rfip-1 (Rab-11 Family Interacting-Protein), Caenorhabditis elegans

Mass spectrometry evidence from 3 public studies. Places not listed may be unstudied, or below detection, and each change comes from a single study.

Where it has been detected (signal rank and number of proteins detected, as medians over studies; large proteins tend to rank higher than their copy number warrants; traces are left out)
- whole animal: no. 1500 of 6000 (1 study)
- young adult: no. 3600 of 5400 (1 study)

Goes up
- whole adult C. elegans worms | day 5 vs day 1 of adulthood, wild type | 2x (n=4)
- whole adult C. elegans worms | daf-2(e1370) vs wild type, both at day 15 of adulthood | 3.2x (n=4)